== Toxoplasma gondii TGGT1_224890 (AMP-binding enzyme) ==

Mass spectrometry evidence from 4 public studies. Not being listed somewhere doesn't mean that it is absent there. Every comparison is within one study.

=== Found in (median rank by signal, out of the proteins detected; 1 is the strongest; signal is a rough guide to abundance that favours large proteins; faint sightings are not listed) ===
* cultured cells  no. 910 of 2600 (1 study)
* tachyzoites  no. 1200 of 4400 (3 studies, 550 to 1200)

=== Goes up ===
* iron depletion (deferoxamine) vs control [Toxoplasma gondii GT1 tachyzoites purified from infected human foreskin fibroblast cultures]: 1.7× (n=3)